**PUF4 Pumilio homology domain family member 4, Saccharomyces cerevisiae**

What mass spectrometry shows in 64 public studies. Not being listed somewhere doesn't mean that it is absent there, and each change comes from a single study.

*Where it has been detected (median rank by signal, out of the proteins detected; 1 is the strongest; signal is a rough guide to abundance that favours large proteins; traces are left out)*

cultured cells	no. 1500 of 3500 (56 studies, middle half 1200 to 1900)
colonies	no. 1600 of 2500 (1 study)
meiotic cells	no. 1800 of 2600 (1 study)

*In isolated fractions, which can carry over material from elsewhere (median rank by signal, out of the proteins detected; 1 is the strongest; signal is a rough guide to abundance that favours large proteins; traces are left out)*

cultured cells, chromatin	no. 850 of 4000 (1 study)
cultured cells, 12,000 g pellet	no. 920 of 3600 (1 study)
cultured cells, 6,000 g pellet	no. 1000 of 4000 (1 study)
cultured cells, 3,000 g pellet	no. 1000 of 3900 (1 study)
cultured cells, 1,000 g pellet	no. 1000 of 3900 (1 study)
cultured cells, 24,000 g pellet	no. 980 of 3400 (1 study)
cultured cells, crude membranes	no. 1000 of 3500 (1 study)

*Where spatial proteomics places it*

cytosol	yeast cells

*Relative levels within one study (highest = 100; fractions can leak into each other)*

fractions of cultured cells: 3,000 g pellet 100, 1,000 g pellet 88, 6,000 g pellet 79, 12,000 g pellet 69, down to cytosol 19

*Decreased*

tunicamycin (4 h) vs untreated, in wild-type Saccharomyces cerevisiae cells grown in SCD medium: 1.6-fold (n=4)
ubc4 deletion vs wild type, in exponentially growing Saccharomyces cerevisiae W303 cells in YEPD medium at 25 °C: 1.3-fold (n=3)
desiccated and rehydrated soluble fraction vs total lysate, in clarified lysate of Saccharomyces cerevisiae BY4742 cells from log-phase culture: 1.6-fold (n=3)
37 °C vs 23 °C in wild type, in mitochondria isolated from Saccharomyces cerevisiae YPH499 cells: 4.4-fold (n=4)

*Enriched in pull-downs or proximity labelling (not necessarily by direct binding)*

Pat1-TAP pull-down vs total extract, in TAP-tag purifications from Saccharomyces cerevisiae cells vs total protein extract of Saccharomyces cerevisiae cells: 24-fold (n=3)
His-Hsc82 pull-down vs untagged strain pull-down, in cobalt-affinity pull-downs from UV-irradiated Saccharomyces cerevisiae W303 cells: 2.7-fold (n=3)

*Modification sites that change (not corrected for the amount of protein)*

S210 phosphorylation (P25339): starvation vs exponential growth, in Saccharomyces cerevisiae BY4741 cells: quantified only in Exponential (n=2)
S241 phosphorylation (P25339): rapamycin for 1 h vs untreated, in npr1 deletion cells, in Saccharomyces cerevisiae cells grown in synthetic dextrose complete medium: 1.6-fold lower (n=3)
S241 phosphorylation (P25339): nitrogen starvation vs exponential growth, wild type, in Saccharomyces cerevisiae wild-type cells grown in synthetic dextrose complete medium: 2-fold lower (n=6)
S254 phosphorylation (P25339): rapamycin for 1 h vs untreated, in npr1 deletion cells, in Saccharomyces cerevisiae cells grown in synthetic dextrose complete medium: 1.5-fold lower (n=3)
S254 phosphorylation (P25339): starvation vs exponential growth, in Saccharomyces cerevisiae BY4741 cells: 2.2-fold lower (n=2)
S285 phosphorylation (P25339): heat shock vs exponential growth, both untreated, in Saccharomyces cerevisiae cells grown in SD medium: quantified only in heat shock untreated (n=3)
S285 phosphorylation (P25339): starvation vs exponential growth, in Saccharomyces cerevisiae BY4741 cells: 4.3-fold higher (n=2)
S481 phosphorylation (P25339): nitrogen starvation vs exponential growth, wild type, in Saccharomyces cerevisiae wild-type cells grown in synthetic dextrose complete medium: 1.5-fold lower (n=6)
T205 phosphorylation (P25339): starvation vs exponential growth, in Saccharomyces cerevisiae BY4741 cells: 6.3-fold lower (n=2)